## LOC100779769 – tRNA-binding domain-containing protein in Glycine max

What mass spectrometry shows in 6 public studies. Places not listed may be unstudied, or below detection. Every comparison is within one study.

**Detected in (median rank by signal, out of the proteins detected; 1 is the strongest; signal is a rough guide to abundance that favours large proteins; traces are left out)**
- radicle; rank 950 of 3100 (1 study)
- miso (microbial community with Glycine max); rank 650 of 1200 (1 study)
- alternative protein food; rank 1400 of 4300 (1 study)
- seed; rank 1500 of 3500 (1 study)
- root; rank 1800 of 5500 (1 study)
- leaf; rank 3400 of 7200 (1 study)